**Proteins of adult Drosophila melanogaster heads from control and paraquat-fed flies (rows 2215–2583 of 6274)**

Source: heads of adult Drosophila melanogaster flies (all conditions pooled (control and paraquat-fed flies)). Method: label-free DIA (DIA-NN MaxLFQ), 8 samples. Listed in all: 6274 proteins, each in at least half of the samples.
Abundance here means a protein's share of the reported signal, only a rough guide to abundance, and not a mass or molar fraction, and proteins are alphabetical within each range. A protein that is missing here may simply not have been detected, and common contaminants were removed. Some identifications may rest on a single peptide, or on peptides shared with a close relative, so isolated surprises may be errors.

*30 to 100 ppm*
- 24639695 Uncharacterized protein
- Acox3 Acyl-coenzyme A oxidase
- Acyp2 Acylphosphatase-2
- Adf1 Transcription factor Adf-1
- alc Alicorn, isoform A
- Alg7 GlcNAc-1-P transferase
- alien COP9 signalosome complex subunit 2
- alpha-Man-IIb Alpha-mannosidase
- alrm Astrocytic leucine-rich repeat molecule
- Amacr Alpha-methylacyl-CoA racemase, isoform A
- Amun Amun, isoform A
- anon-WO0140519.201 LD40944p
- anon-WO02059370.23 RE58324p
- aPKC Atypical protein kinase C
- Arf6 ADP-ribosylation factor 6
- ArgRS-m Arginyl-tRNA synthetase
- Arpc4 Actin-related protein 2/3 complex subunit 4
- Atx2 Ataxin-2 homolog
- Baldspot Very long chain fatty acid elongase 6
- bark Protein bark beetle
- BcDNA:GH02340 FI03949p
- BcDNA:RH31685 FI20128p1
- BcDNA:RH42907 MIP21654p
- BcDNA:RH44966 RH13652p
- BcDNA:RH51312 RH51312p
- BCL7-like BCL7-like
- beg Probable malonyl-CoA-acyl carrier protein transacylase, mitochondrial
- BG:DS09217.4 Leucine carboxyl methyltransferase 1
- BicD Protein bicaudal D
- Bin1 Histone deacetylase complex subunit SAP18
- bonsai Small ribosomal subunit protein uS15m
- Brr2 U5 small nuclear ribonucleoprotein 200 kDa helicase
- Bub3 Bub3, isoform A
- bun Protein bunched, class 2/F/G isoform
- bw Protein brown
- Caf1-55 Chromatin assembly factor 1 p55 subunit
- CalpB Calpain-B
- Caper Caper, isoform A
- caps Capricious, isoform E
- Cbp80 Nuclear cap-binding protein subunit 1
- CC4 LD36501p
- Ccm3 Cerebral cavernous malformation 3
- Ccs Superoxide dismutase
- Ced-12 Ced-12
- ced-6 PTB domain-containing adapter protein ced-6
- CG10616 Protein odr-4 homolog
- CG11334 Methylthioribose-1-phosphate isomerase
- CG1161 Uncharacterized protein CG1161
- CG11935 palmitoyl-protein hydrolase
- CG12543 Uncharacterized protein, isoform E
- CG1307 Probable peptidyl-tRNA hydrolase 2
- CG14043 KIF-binding protein
- CG15028 Uncharacterized protein, isoform B
- CG18238 GH28815p
- CG18499 Uncharacterized protein, isoform A
- CG18512 Uncharacterized protein, isoform B
- CG18680 Fatty acyl-CoA reductase
- CG2061 LanC-like protein 3 homolog
- CG2200 Probable alpha-aspartyl dipeptidase
- CG2909 ADP-ribosylarginine hydrolase CG2909
- CG30022;CG30023 Persulfide dioxygenase ETHE1, mitochondrial
- CG33091 Uncharacterized protein, isoform A
- CG5382 Zinc finger protein-like 1 homolog
- CG5707-RA MIP21537p
- CG5969 Vacuolar ATPase assembly integral membrane protein VMA21 homolog
- CG6108 Uncharacterized protein, isoform O
- CG6263 Phospholipid-transporting ATPase
- CG7611 WD repeat-containing protein 26 homolog
- CG7766 Probable phosphorylase b kinase regulatory subunit alpha
- CG8475 Probable phosphorylase b kinase regulatory subunit beta
- CG8635 Zinc finger CCCH domain-containing protein 15 homolog
- chb CLIP-associating protein
- chk Chaski, isoform A
- cib Ciboulot, isoform A
- cno Canoe, isoform E
- CNPYb Canopy b
- Cog2 Conserved oligomeric Golgi complex subunit 2
- Con Connectin
- Coq8 Coenzyme Q8
- Cpr30F Cuticular protein 30F
- Cpr49Ac Cuticular protein 49Ac, isoform C
- Cpr50Cb Cuticular protein 50Cb
- Cpr57A Cuticular protein 57A, isoform A
- Cpr64Ab Cuticular protein 64Ab
- Cpr97Ea Cuticular protein 97Ea, isoform A
- Cpsf100 Probable cleavage and polyadenylation specificity factor subunit 2
- cpx Complexin
- CREG Cellular repressor of E1A-stimulated genes, isoform A
- cry Cryptochrome-1
- Csk Tyrosine-protein kinase
- CSN3 COP9 signalosome complex subunit 3
- CT35363 Neural cell adhesion molecule 2
- Ctl2 Choline transporter-like 2
- Cyp12c1 Probable cytochrome P450 12c1, mitochondrial
- Cyp309a1 Probable cytochrome P450 309a1
- Cyp4ac1 Probable cytochrome P450 4ac1
- Cyp4d20 Probable cytochrome P450 4d20
- Cyp6a23 Probable cytochrome P450 6a23
- dCat-4 FI04531p
- DCP1 Decapping protein 1, isoform A
- Ddx1 ATP-dependent RNA helicase Ddx1
- DEF8 Differentially expressed in FDCP 8 homolog
- Dmel\CG10194 GH04973p
- Dmel\CG10413 Solute carrier family 12 member 9
- Dmel\CG10513 GH13495p
- Dmel\CG10680 RH02620p
- Dmel\CG11319 Venom dipeptidyl peptidase 4
- Dmel\CG11655 RH04535p
- Dmel\CG11737 RE12402p
- Dmel\CG11857 Uncharacterized protein, isoform C
- Dmel\CG11961 FXNA-like protease
- Dmel\CG12024 GH08896p
- Dmel\CG12025 RH22148p
- Dmel\CG12321 Proteasome assembly chaperone 2
- Dmel\CG13603 GH22341p
- Dmel\CG13841 GEO02312p1
- Dmel\CG15717 CG15717-PA
- Dmel\CG1578 ATP-binding domain-containing protein 4
- Dmel\CG1628 Uncharacterized protein, isoform B
- Dmel\CG16721 LD23868p
- Dmel\CG16772 FI17342p1
- Dmel\CG17292 GH01208p
- Dmel\CG17691 2-oxoisovalerate dehydrogenase subunit beta, mitochondrial
- Dmel\CG17928 Cytochrome b5-related protein
- Dmel\CG2269 Uncharacterized protein, isoform B
- Dmel\CG3061 RH07106p
- Dmel\CG3091 RH61816p
- Dmel\CG31436 IP12392p
- Dmel\CG3163 LD24355p
- Dmel\CG32069 Immediate early response 3-interacting protein 1
- Dmel\CG3436 U5 small nuclear ribonucleoprotein 40 kDa protein
- Dmel\CG3662 Integral membrane protein 2
- Dmel\CG42354 Uncharacterized protein, isoform F
- Dmel\CG42371 GH19557p
- Dmel\CG4645 Protein YIPF
- Dmel\CG5196 Palmitoyltransferase
- Dmel\CG5577 GH10306p
- Dmel\CG5758 FI05614p
- Dmel\CG6195 AT06125p
- Dmel\CG6567 palmitoyl-protein hydrolase
- Dmel\CG6766 Endoplasmic reticulum lectin 1
- Dmel\CG7084 RH23644p
- Dmel\CG7523 Transmembrane protein 192
- Dmel\CG7739 RE36966p
- Dmel\CG8066 GEO08281p1
- Dmel\CG8132 omega-amidase
- Dmel\CG8155 LD02690p
- Dmel\CG8323 RE38146p
- Dmel\CG8531 LD27406p
- Dmel\CG8578 LD07988p
- Dmel\CG9281 ATP-binding cassette sub-family F member 2
- Dmel\CG9775 RE74585p
- Dmel\CG9784 Uncharacterized protein, isoform C
- Dmel\CG9896 RE45066p
- Dm_2L:23546 Uncharacterized protein, isoform E
- dock SH2/SH3 adapter protein dreadlocks
- dome Cytokine receptor
- DPCoAC Dephosphocoenzyme A carrier, isoform A
- Dyb Dystrobrevin, isoform F
- Edg78E Pupal cuticle protein Edg-78E
- EG:BACH48C10.5 Uncharacterized protein, isoform F
- EG:BACR37P7.8 EG:BACR37P7.8 protein
- eIF2A Eukaryotic translation initiation factor 2A
- eIF3k Eukaryotic translation initiation factor 3 subunit K
- elm Ethanol sensitive with low memory, isoform A
- EloB Elongin B
- Elp5 Elongator complex protein 5
- FBgn CG6094 protein
- FBgn0058460 Uncharacterized protein, isoform G
- fbl Fumble
- Fdx2 Adrenodoxin-like protein 2, mitochondrial
- Fife Fife, isoform D
- Fis1 Mitochondrial fission 1 protein
- Fmo-1 Flavin-containing monooxygenase
- Fmo-2 Flavin-containing monooxygenase
- Fnta Farnesyl transferase alpha, isoform A
- Fpps Farnesyl pyrophosphate synthase
- fs(1)h Homeotic protein female sterile
- Fuca Putative alpha-L-fucosidase
- FucT6 Alpha-(1,6)-fucosyltransferase
- GCS1 Glucosidase 1, isoform B
- GluRIA Glutamate receptor 1
- GNBP3 Gram-negative bacteria-binding protein 3
- GstE14 Glutathione S-transferase E14
- GstE2 Glutathione S transferase E2
- GstO1 Glutathione S transferase O1
- Hcf Host cell factor
- Hcs Holocarboxylase synthetase, isoform C
- Hdc Histidine decarboxylase
- hebe GH10642p
- Herc4 HECT and RLD domain containing E3 ubiquitin ligase 4, isoform C
- hig Locomotion-related protein Hikaru genki
- Hmgcl Hydroxymethylglutaryl-CoA lyase
- Hml Hemolectin, isoform A
- Hmt-1 Heavy metal tolerance factor 1
- holn1 CD2 antigen cytoplasmic tail-binding protein 2 homolog
- HP1b FI06908p
- hrm Hermes, isoform A
- HUWE1 HECT-type E3 ubiquitin transferase
- Hydr1 Alpha/beta hydrolase 1, isoform A
- IFT54 TRAF3-interacting protein 1
- IMPPP Immune-induced peptides
- IRSp53 Insulin receptor substrate 53 kDa, isoform A
- Itpr Inositol 1,4,5-trisphosphate receptor
- janA Sex-regulated protein janus-A
- JYalpha Sodium/potassium-transporting ATPase subunit alpha
- l(1)G0020 RNA cytidine acetyltransferase
- l(1)G0196 Inositol hexakisphosphate and diphosphoinositol-pentakisphosphate kinase
- l(3)mbn Protein lethal(3)malignant blood neoplasm 1
- larp La-related protein 1
- Lnk Lnk, isoform D
- lolal Longitudinals lacking protein-like
- lqfR Telomere length regulation protein TEL2 homolog
- ltl FI03225p
- lva Protein lava lamp
- MAP1A Methionine aminopeptidase
- MAP1B Methionine aminopeptidase
- Mccc2 Probable methylcrotonoyl-CoA carboxylase beta chain, mitochondrial
- mdy O-acyltransferase
- MED17 Mediator of RNA polymerase II transcription subunit 17
- mGluR Metabotropic glutamate receptor
- Mi-2 Chromodomain-helicase-DNA-binding protein Mi-2 homolog
- mIF2 FI21480p1
- mlt GH13040p
- mnd LD25378p
- Mob2 MOB kinase activator-like 2
- mod(mdg4) Modifier of mdg4
- MP1 Melanization protease 1
- mRpL10 Large ribosomal subunit protein uL10m
- mRpL16 39S ribosomal protein L16, mitochondrial
- mRpL23 Large ribosomal subunit protein uL23m
- mRpL37 Large ribosomal subunit protein mL37
- mRpL39 Large ribosomal subunit protein mL39
- mRpS10 Small ribosomal subunit protein uS10m
- mRpS16 Small ribosomal subunit protein bS16m
- mRpS30 GH05406p
- mRpS5 Mitochondrial ribosomal protein S5, isoform A
- mRpS9 Mitochondrial ribosomal protein S9
- MsrA Peptide methionine sulfoxide reductase
- Mtx2 LD33138p
- Naam nicotinamidase
- Nedd8 Ubiquitin-like protein NEDD8
- Nepl18 Neprilysin-like 18
- nocte LP18708p
- nop5 Nucleolar protein 58
- Nop60B H/ACA ribonucleoprotein complex subunit 4
- Nopp140 Nopp140, isoform E
- Not1 Not1, isoform H
- Not3 CCR4-NOT transcription complex subunit 3, isoform A
- Nrd1 FI23714p1
- Nsun2 tRNA (cytosine(34)-C(5))-methyltransferase
- Nubp1 Cytosolic Fe-S cluster assembly factor Nubp1 homolog
- Nubp2 Cytosolic Fe-S cluster assembly factor Nubp2 homolog
- Nup43 Nucleoporin 43kD
- Nup93-1 Nuclear pore complex protein Nup93-1
- Nup98-96 Nuclear pore complex protein Nup98-Nup96
- Oatp58Dc Solute carrier organic anion transporter family member
- Obp56e GEO08224p1
- Obp83b Pheromone-binding protein-related protein 6
- ocm Over compensating males, isoform A
- Ocrl Phosphoinositide 5-phosphatase
- osi Electron transfer flavoprotein regulatory factor 1 homolog
- OXA1L BcDNA.GH02220
- P58IPK LD25575p
- papi Tudor and KH domain-containing protein homolog
- par-6 LD29223p
- Pcyt1 choline-phosphate cytidylyltransferase
- Pde8 High affinity cAMP-specific and IBMX-insensitive 3',5'-cyclic phosphodiesterase 8
- Pdp GM14286p
- pea ATP-dependent RNA helicase DHX8
- pelo Protein pelota
- peng Protein penguin
- Pex11ab Peroxin 11
- Pex14 Peroxin-14
- PF1 PHD finger protein 12
- Pfdn6 Probable prefoldin subunit 6
- PGRP-SB1 Peptidoglycan-recognition protein SB1
- PhKgamma Phosphorylase kinase
- Pi4KIIalpha Phosphatidylinositol 4-kinase type 2
- pinta Retinol-binding protein pinta
- plx FI17814p1
- Polr2E RPB5 homolog
- PP2C GM14138p
- Prp39 Pre-mRNA-processing factor 39
- PSMG1 Proteasome assembly chaperone 1
- pyd Polychaetoid, isoform O
- qkr54B Quaking related 54B, isoform E
- r Multifunctional protein r
- Rab14 Ras-related protein Rab-14
- Rab39 FI07418p
- Rab9 small monomeric GTPase
- RagA-B GH04846p
- RanBPM Ran-binding proteins 9/10 homolog
- rdo Reduced ocelli, isoform B
- Reps GH06923p
- rept RuvB-like helicase 2
- retm Protein real-time
- Rfk Putative riboflavin kinase
- rho-4 Rhomboid protease
- RhoGAP68F Rho GTPase-activating protein 68F
- RhoGEF3 Rho guanine nucleotide exchange factor 3, isoform L
- Rnp4F RNA-binding protein 4F
- rogdi Protein rogdi
- row Relative of woc, isoform C
- Rrp40 Exosome complex component RRP40
- rudhira Breast carcinoma-amplified sequence 3 homolog
- rumpel FI02094p
- Sec24AB Secretory 24AB, isoform A
- Septin1 Septin-1
- Set Protein SET
- Sf3b1 Splicing factor 3b subunit 1, isoform A
- Sgt LD24721p
- Sirt2 NAD-dependent protein deacetylase Sirt2
- Sirt4 NAD-dependent protein deacylase Sirt4
- snRNP-U1-70K U1 small nuclear ribonucleoprotein 70 kDa
- SNRPG Probable small nuclear ribonucleoprotein G
- sp3 Spermathreecae, isoform F
- Spn27A Serine protease inhibitor 27A
- Srp54 LD29830p
- SrpRalpha Signal recognition particle receptor subunit alpha homolog
- SrpRbeta Signal recognition particle receptor subunit beta
- Ssrp FACT complex subunit Ssrp1
- Stam Jak pathway signal transduction adaptor molecule
- Stim Stromal interaction molecule homolog
- sun Protein stunted
- Syx13 LD27581p
- Tango1 Transport and Golgi organization protein 1
- Tango11 Transport and Golgi organization protein 11
- Tango4 Pleiotropic regulator 1
- Tango5 FI17817p1
- TBCB Tubulin-binding cofactor B
- Tep2 CD109 antigen
- TfIIB Transcription initiation factor IIB
- tho2 THO complex subunit 2
- Tim22 Mitochondrial import inner membrane translocase subunit Tim22
- Timp Tissue inhibitor of metalloproteinase
- Tmem126 Transmembrane protein 126
- Trs31 Trafficking protein particle complex subunit 5
- Ttc1 Tetratricopeptide repeat protein 1
- TyrRS-m Tyrosine--tRNA ligase, mitochondrial
- U2af50 Splicing factor U2AF 50 kDa subunit
- Ubc7 Ubiquitin-conjugating enzyme E2 G2
- UbcE2M Nedd8-conjugating enzyme UbcE2M
- Uck Uridine-cytidine kinase
- Ucp4A RH64870p
- Ugt36D1 UDP-glucuronosyltransferase
- Ugt37A3 UDP-glycosyltransferase family 37 member A3
- unc-104 Kinesin-like protein unc-104
- unc-13 Unc-13, isoform E
- uri Unconventional prefoldin RPB5 interactor-like protein
- Uros1 Hydroxymethylbilane hydrolyase [cyclizing]
- vimar GTPase-GDP dissociation stimulator vimar
- vnc N-terminal amino-acid N(alpha)-acetyltransferase NatA
- Vps16A Vacuolar protein sorting-associated protein 16 homolog
- Vps45 Vacuolar protein sorting-associated protein 45
- WASp RE12101p
- Wbp2 WW domain binding protein 2, isoform E
- wda Protein will decrease acetylation
- wol Dolichyl-phosphate beta-glucosyltransferase
- wrapper GH03113p
- yellow-e RE55542p
- yellow-f2 L-dopachrome tautomerase yellow-f2
- yellow-h Dopaminechrome tautomerase
- Yif1 Yip1d-interacting factor 1, isoform C
- yip3 FI08136p
- YME1L ATP-dependent zinc metalloprotease YME1L
- Yod1 Ubiquitin thioesterase Otu1
- yuri Yuri gagarin, isoform B
- Zir LD20667p